Title: SGNH_hydro domain-containing protein (PAFAH1B3) in Cavia porcellus [A0A286Y405]

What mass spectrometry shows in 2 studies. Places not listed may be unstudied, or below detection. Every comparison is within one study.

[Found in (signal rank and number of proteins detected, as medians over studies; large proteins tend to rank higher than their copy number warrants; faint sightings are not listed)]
• cochlea — rank 340 of 1300 (1 study)
• choroid — rank 1200 of 6700 (1 study)
• sclera — rank 1400 of 6100 (1 study)
• retina — rank 1600 of 6600 (1 study)